## CHLRE_09g392867v5 (Uncharacterized protein) in Chlamydomonas reinhardtii

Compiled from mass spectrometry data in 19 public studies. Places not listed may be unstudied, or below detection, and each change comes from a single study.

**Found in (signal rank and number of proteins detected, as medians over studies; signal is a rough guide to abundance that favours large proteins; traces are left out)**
cultured cells [rank 270 of 2300 (13 studies, middle half 47 to 420)]

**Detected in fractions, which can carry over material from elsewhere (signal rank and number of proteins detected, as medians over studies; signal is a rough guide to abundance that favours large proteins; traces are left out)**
cultured cells, extracellular vesicles [rank 1 of 1400 (1 study)]
cilia [rank 3 of 1100 (1 study)]
cultured cells, cilia [rank 3 of 820 (1 study)]
cultured cells, membranes [rank 16 of 1800 (1 study)]
culture medium [rank 8 of 450 (1 study)]
cultured cells, thylakoid membranes [rank 43 of 1300 (1 study)]
cultured cells, mitochondria [rank 75 of 600 (1 study)]
cultured cells, thylakoids [rank 300 of 2200 (1 study)]

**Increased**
very low CO2 (24 h) vs high CO2, in wild type, in Chlamydomonas reinhardtii CC-4349 cells grown photoautotrophically: 2.4-fold (n=6)

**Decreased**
phot mutant vs wild type, in Chlamydomonas reinhardtii CC-125 cells grown photoautotrophically in HSM medium under low light: 8.1-fold (n=3)